# Pseudomonas aeruginosa PA0660 – Uncharacterized protein [Q9I5R1]

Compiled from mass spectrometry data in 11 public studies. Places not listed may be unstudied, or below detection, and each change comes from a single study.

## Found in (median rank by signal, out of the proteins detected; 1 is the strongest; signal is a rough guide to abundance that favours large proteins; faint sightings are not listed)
cultured cells; #980 of 2800 (9 studies, middle half 680 to 1000)
cultured cells (Pseudomonas aeruginosa with Pseudomonas phage WCHPA-P1); #1200 of 3400 (1 study)
intracellular in epithelial cells (Pseudomonas aeruginosa with Homo sapiens); #1700 of 4200 (1 study)
cultured cells (Pseudomonas aeruginosa with Pseudomonas phage phiKZ); #1500 of 3000 (2 studies, 1200 to 1700)